# PIM1 (Lon protease homolog, mitochondrial) in Chaetomium thermophilum

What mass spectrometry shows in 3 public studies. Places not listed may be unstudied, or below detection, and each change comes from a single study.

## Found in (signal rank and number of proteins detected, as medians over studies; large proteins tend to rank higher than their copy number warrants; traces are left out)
mycelium: #190 of 3700 (1 study)
cultured cells: #500 of 5000 (1 study)

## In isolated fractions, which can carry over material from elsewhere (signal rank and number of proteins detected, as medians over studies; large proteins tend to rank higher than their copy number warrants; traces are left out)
cultured cells, high-molecular-weight SEC fractions: #360 of 3000 (1 study)